Bacteroides thetaiotaomicron BT_1196 (Pyruvate carboxylase subunit B)

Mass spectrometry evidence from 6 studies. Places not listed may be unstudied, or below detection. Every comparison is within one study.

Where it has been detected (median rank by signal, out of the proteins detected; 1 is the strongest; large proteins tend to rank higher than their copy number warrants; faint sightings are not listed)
cultured cells	#190 of 2000 (3 studies, 140 to 420)
cultured cells (Bacteroides thetaiotaomicron with Agathobacter rectalis)	#350 of 2000 (1 study)

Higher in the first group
egg-white protein vs glucose as sole carbon source [Bacteroides thetaiotaomicron VPI-5482 cultures in minimal medium]: 11-fold (n=3)
mucin vs glucose as sole carbon source [Bacteroides thetaiotaomicron VPI-5482 cultures in minimal medium]: 14-fold (n=3)
soy protein vs glucose as sole carbon source [Bacteroides thetaiotaomicron VPI-5482 cultures in minimal medium]: 8.1-fold (n=3)
egg-white protein vs yeast protein as sole carbon source [Bacteroides thetaiotaomicron VPI-5482 cultures in minimal medium]: 6.6-fold (n=4)
bamH deletion vs wild type [total membrane fraction of Bacteroides thetaiotaomicron VPI-5482 cultured anaerobically in rich medium]: 2.2-fold (n=3)
glucose-6-phosphate dehydrogenase (BT1221) deletion vs wild type [outer membrane vesicles from cultures of Bacteroides thetaiotaomicron VPI-5482]: quantified only in G6PDH deletion (n=5)
rokA deletion in ppGpp0 background vs ppGpp0 alone [whole cells of Bacteroides thetaiotaomicron VPI-5482]: 1.6-fold (n=6)